Rattus norvegicus Nek9 – NIMA-related kinase 9 [A0A8I6AQL7]

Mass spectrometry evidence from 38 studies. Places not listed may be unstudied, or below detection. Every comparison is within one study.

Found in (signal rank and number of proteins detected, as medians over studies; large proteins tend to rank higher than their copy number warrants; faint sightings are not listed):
- NR8383 cells | no. 720 of 6000 (1 study)
- neurointermediate lobe of pituitary | no. 840 of 7400 (2 studies, 770 to 910)
- heart primordium | no. 1500 of 7200 (1 study)
- primitive heart tube | no. 1600 of 7100 (1 study)
- PC12 cells | no. 1300 of 3900 (1 study)
- trigeminal ganglion | no. 1700 of 4800 (1 study)
- bone marrow mesenchymal stromal cells | no. 2100 of 7300 (1 study)
- thymus | no. 1600 of 3800 (1 study)
- cultured neuronal cells | no. 2100 of 6300 (1 study)
- liver | no. 1900 of 4600 (3 studies, 1900 to 3200)
- prostate | no. 1800 of 3900 (1 study)
- astrocytes | no. 1700 of 3700 (1 study)
- cardiomyocytes | no. 1900 of 4200 (2 studies, 1600 to 2200)
- lung | no. 2600 of 7600 (2 studies, 2200 to 2900)
- cardiac fibroblasts | no. 1700 of 2800 (1 study)
- right atrium | no. 2400 of 5700 (1 study)
- Sertoli cells | no. 2200 of 4400 (1 study)
- left ventricle | no. 2400 of 5400 (1 study)
- left atrium | no. 2500 of 5600 (1 study)
- heart left ventricle | no. 2000 of 3600 (2 studies, 1300 to 2700)
- spermatids | no. 2200 of 4200 (1 study)
- right ventricle | no. 2600 of 5300 (1 study)
- INS-1E cells | no. 3600 of 10000 (1 study)
- spermatocytes | no. 2400 of 4300 (1 study)
- RCS cells | no. 2200 of 3400 (1 study)
- heart | no. 3100 of 6400 (3 studies, 1900 to 3300)
- glomerulus | no. 3100 of 6200 (1 study)
- spinal cord | no. 3200 of 6700 (2 studies, 2100 to 4300)
- testis | no. 3000 of 5600 (1 study)
- kidney | no. 3400 of 7300 (3 studies, 2500 to 3600)
- frontal cortex | no. 3300 of 6700 (1 study)
- cerebellar white matter | no. 2900 of 4900 (1 study)
- kidney tubules | no. 3300 of 5900 (1 study)
- cerebellum molecular layer | no. 3300 of 5100 (1 study)
- hippocampus | no. 4600 of 8500 (2 studies, 3700 to 5500)

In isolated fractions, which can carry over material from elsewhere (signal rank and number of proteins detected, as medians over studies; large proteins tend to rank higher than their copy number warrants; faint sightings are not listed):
- L6 myoblasts, membranes | no. 1200 of 6200 (1 study)
- INS-1E cells, cytoplasm | no. 1800 of 6800 (1 study)

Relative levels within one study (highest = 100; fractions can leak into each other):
- tumor cell spheroids 100, angiotumoroids 52, microvascular fragment spheroids 42
- fractions of INS-1E cells: cytoplasm 100, whole 37, nucleus 10, membranes 5

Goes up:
- hearts of young Sprague-Dawley rats, males and females pooled | doxorubicin vs saline | 1.6× (n=6)

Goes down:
- angiotumoroids of primary rat breast tumor cells co-cultured with adipose-derived microvascular fragments in low-attachment culture vs spheroids of primary rat breast tumor cells grown in low-attachment culture | angiotumoroid (tumor cells plus microvascular fragments) vs tumor cell spheroid | 1.8× (n=4)

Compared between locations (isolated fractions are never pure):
- Rattus norvegicus INS-1E cells | cytoplasm vs total lysate | 2.1× higher (n=3)
- Rattus norvegicus INS-1E cells | membrane fraction vs total lysate | 9.5× lower (n=3)
- Rattus norvegicus INS-1E cells | nucleus vs total lysate | 3.9× lower (n=3)

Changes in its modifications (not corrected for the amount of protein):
- S734 phosphorylation (A0A0G2K8N9): differentiated rat L6 myotubes | DNP vs untreated | 5× higher (n=4)
- S734 phosphorylation (A0A0G2K8N9): differentiated rat L6 myotubes | aripiprazole vs untreated | quantified only in aripiprazole (n=4)
- S737 phosphorylation (A0A0G2K8N9): differentiated rat L6 myotubes | thapsigargin vs untreated | quantified only in thapsigargin (n=4)
- S740 phosphorylation (A0A0G2K8N9): differentiated rat L6 myotubes | DNP vs untreated | 1.7× higher (n=4)
- S740 phosphorylation (A0A0G2K8N9): differentiated rat L6 myotubes | aripiprazole vs untreated | quantified only in aripiprazole (n=4)
- S764 phosphorylation (A0A0G2K8N9): differentiated rat L6 myotubes | aripiprazole vs untreated | 1.5× higher (n=4)